SWI6 Regulatory protein SWI6, Saccharomyces cerevisiae

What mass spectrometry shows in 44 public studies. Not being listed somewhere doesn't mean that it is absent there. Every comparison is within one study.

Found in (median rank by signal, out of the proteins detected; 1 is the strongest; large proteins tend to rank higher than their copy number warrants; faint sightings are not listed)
colonies | #810 of 2500 (1 study)
cultured cells | #2000 of 3800 (36 studies, middle half 1400 to 2300)

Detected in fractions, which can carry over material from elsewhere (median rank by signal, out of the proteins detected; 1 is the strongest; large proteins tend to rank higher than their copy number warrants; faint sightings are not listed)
cultured cells, chromatin | #170 of 4600 (1 study)

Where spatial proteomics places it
nucleus | yeast cells

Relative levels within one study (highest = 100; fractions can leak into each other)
fractions of cultured cells: whole 100, crude membranes 66, carbonate-washed membranes 61, ER membranes, Rtn1 immunoisolation 45

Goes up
Saccharomyces cerevisiae chemostat cultures at dilution rate 0.2 per hour; nitrogen limitation (C/N 30) vs carbon limitation: 1.5× (n=2)
Saccharomyces cerevisiae chemostat cultures at dilution rate 0.2 per hour; nitrogen limitation (C/N 50) vs carbon limitation: 1.7× (n=2)

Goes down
chromatin fraction of alpha-factor G1-arrested Saccharomyces cerevisiae cells; Zeocin vs untreated, in wild-type cells: 1.3× (n=3)
Saccharomyces cerevisiae cells; 42 °C for 60 min vs 25 °C, Hsf1-depleted Msn2/4-deleted cells: quantified only in Mutant soluble 25C (n=3)
Saccharomyces cerevisiae cells; Hsf1 depletion with Msn2/Msn4 deletion vs wild type, at 42 °C for 60 min: quantified only in WT soluble 42C (n=3)

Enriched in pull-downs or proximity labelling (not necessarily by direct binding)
pull-downs with peptide-coupled SulfoLink beads from cytosolic fractions of Saccharomyces cerevisiae grown on glycerol medium; Tom6 wild-type trap-peptide pull-down vs cysteine-blocked control beads: quantified only in Tom6 wt peptide (n=3)

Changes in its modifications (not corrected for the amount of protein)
S149 phosphorylation (P09959): Saccharomyces cerevisiae cells grown in SD medium; heat shock vs exponential growth, both untreated: 3.5× lower (n=3)
S149 phosphorylation (P09959): Saccharomyces cerevisiae wild-type cells grown in synthetic dextrose complete medium; nitrogen starvation vs exponential growth, wild type: 1.5× lower (n=6)
S149 phosphorylation (P09959): Saccharomyces cerevisiae BY4741 cells; starvation vs exponential growth: quantified only in Exponential (n=2)
S152 phosphorylation (P09959): Saccharomyces cerevisiae cells grown in SD medium; heat shock vs exponential growth, both untreated: 2.1× lower (n=3)
S160 phosphorylation (P09959): Saccharomyces cerevisiae cells grown in SD medium; 8 days of starvation vs exponential growth, both untreated: quantified only in day 8 untreated (n=3)
S160 phosphorylation (P09959): Saccharomyces cerevisiae cells grown in SD medium; heat shock vs exponential growth, both untreated: quantified only in heat shock untreated (n=3)
S160 phosphorylation (P09959): Saccharomyces cerevisiae BY4741 cells; starvation vs exponential growth: 9.2× lower (n=2)
S170 phosphorylation (P09959): Saccharomyces cerevisiae cells grown in synthetic dextrose complete medium; rim15 deletion vs wild type, both treated with rapamycin for 1 h: 5× lower (n=3)
S170 phosphorylation (P09959): Saccharomyces cerevisiae cells grown in SD medium; heat shock vs exponential growth, both untreated: quantified only in exponential untreated (n=3)
S170 phosphorylation (P09959): Saccharomyces cerevisiae wild-type cells grown in synthetic dextrose complete medium; nitrogen starvation vs exponential growth, wild type: 2.1× lower (n=6)
S176 phosphorylation (P09959): Saccharomyces cerevisiae cells grown in SD medium; 8 days of starvation vs exponential growth, both untreated: quantified only in exponential untreated (n=3)
S526 phosphorylation (P09959): Saccharomyces cerevisiae wild-type cells grown in synthetic dextrose complete medium; nitrogen starvation vs exponential growth, wild type: 2.6× lower (n=6)
S547 phosphorylation (P09959): Saccharomyces cerevisiae wild-type cells grown in synthetic dextrose complete medium; nitrogen starvation vs exponential growth, wild type: 2.4× lower (n=6)
T169 phosphorylation (P09959): Saccharomyces cerevisiae wild-type cells grown in synthetic dextrose complete medium; nitrogen starvation vs exponential growth, wild type: 2.1× lower (n=6)
T179 phosphorylation (P09959): Saccharomyces cerevisiae BY4741 cells; starvation vs exponential growth: 2.4× lower (n=2)
T182 phosphorylation (P09959): Saccharomyces cerevisiae wild-type cells grown in synthetic dextrose complete medium; nitrogen starvation vs exponential growth, wild type: 2.4× lower (n=6)